Small molecules in whole small rainbow trout (Oncorhynchus mykiss)

Whole small rainbow trout were extracted as a food sample and analysed by liquid chromatography with tandem mass spectrometry. Compounds were named by matching their fragment spectra against reference libraries, so only a small subset of the metabolites present can be named this way.

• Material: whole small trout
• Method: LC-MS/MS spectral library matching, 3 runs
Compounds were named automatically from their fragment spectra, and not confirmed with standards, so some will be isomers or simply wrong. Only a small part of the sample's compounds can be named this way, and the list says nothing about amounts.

• Phenylalanine; seen in 3 of 3 runs
• Tryptophan; seen in 3 of 3 runs
• Anserine; seen in 2 of 3 runs
• Glycerophosphocholine; seen in 2 of 3 runs
• Tyrosine; seen in 2 of 3 runs

Aromatic amino acids sit alongside anserine, a histidine-containing dipeptide abundant in fish muscle that buffers acid during exertion, and glycerophosphocholine, a product of phospholipid turnover. The list is far from complete, and many common metabolites were not detected by library matching.